# symk-1 – SYMpleKin cleavage and polyadenylation factor in Caenorhabditis elegans [O16929]

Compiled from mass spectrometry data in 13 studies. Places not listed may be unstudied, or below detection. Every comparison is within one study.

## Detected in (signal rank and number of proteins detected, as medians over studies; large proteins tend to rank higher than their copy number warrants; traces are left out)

- young adult; no. 1900 of 5200 (2 studies, 1200 to 2700)
- whole animal; no. 2300 of 5500 (2 studies, 1900 to 2700)
- larva; no. 2100 of 3300 (1 study)
- whole organism; no. 3100 of 5100 (3 studies, 1300 to 3300)
- whole body; no. 3400 of 5100 (2 studies)

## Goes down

- added Sip1 vs no added chaperone [insoluble fraction of lysate from non-synchronized hsp-17 deletion Caenorhabditis elegans heated at 37 °C]: 1.7× (n=4)
- day 5 vs day 1 of adulthood, wild type [whole adult C. elegans worms]: 3.3× (n=4)
- daf-2(e1370) vs wild type, both at day 15 of adulthood [whole adult C. elegans worms]: 9.8× (n=4)

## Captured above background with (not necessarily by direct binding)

- Hsp16.2 pull-down vs pre-immune serum control, at 20 °C [antiserum co-immunoprecipitations from lysate of mixed-stage Caenorhabditis elegans worms]: 6.9× (n=3)

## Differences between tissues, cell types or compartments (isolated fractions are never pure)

- gonad vs intestine, tissue pooled from five worms [Caenorhabditis elegans]: 12× higher (n=4)